## VIT_00s0187g00340, Fumarylacetoacetase in Vitis vinifera [D7TRJ7]

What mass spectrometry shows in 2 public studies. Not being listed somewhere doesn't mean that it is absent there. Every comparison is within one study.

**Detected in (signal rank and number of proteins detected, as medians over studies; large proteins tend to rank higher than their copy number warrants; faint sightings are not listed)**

  berry mesocarp — no. 97 of 1400 (1 study)
  berry skin (Vitis vinifera with Vitis berlandieri with Vitis riparia) — no. 220 of 1000 (1 study)
  berry skin — no. 300 of 1000 (1 study)
  berry skin (Vitis vinifera with Vitis labrusca) — no. 310 of 820 (1 study)